Nucleotides and NAD metabolites in human iPSC-derived neurons with wild-type GBA1

Human induced pluripotent stem cells carrying two wild-type copies of GBA1 were differentiated into neuronal cultures and harvested as cell pellets. GBA1 encodes glucocerebrosidase, a lysosomal enzyme whose mutations are a major genetic risk factor for Parkinson's disease. A targeted panel measured adenine, guanine, uridine and cytidine nucleotides together with NAD+, NADH, NADPH and nicotinamide, which is relevant to the study's interest in NAD+ metabolism in neurodegeneration.

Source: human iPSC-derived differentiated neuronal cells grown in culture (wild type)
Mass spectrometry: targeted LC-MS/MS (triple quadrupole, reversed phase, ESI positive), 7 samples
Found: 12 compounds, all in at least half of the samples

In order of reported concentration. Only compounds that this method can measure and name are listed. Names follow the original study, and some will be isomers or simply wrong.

ATP	detected in 6 of 7
ADP
AMP	detected in 5 of 7
UTP	detected in 6 of 7
GTP
GDP
NAD+	detected in 6 of 7
UDP	detected in 6 of 7
CTP	detected in 4 of 7
Nicotinamide	detected in 5 of 7
NADPH
NADH

ATP leads the panel, followed by ADP and AMP, with the other nucleoside triphosphates (UTP, GTP, CTP) at lower levels, as expected for living cells. NAD+ is measured well above NADH, consistent with the mostly oxidized cytosolic NAD pool. The cells were scraped and pelleted in cold PBS before freezing, so some breakdown of ATP to ADP and AMP during handling may have raised the diphosphate and monophosphate levels.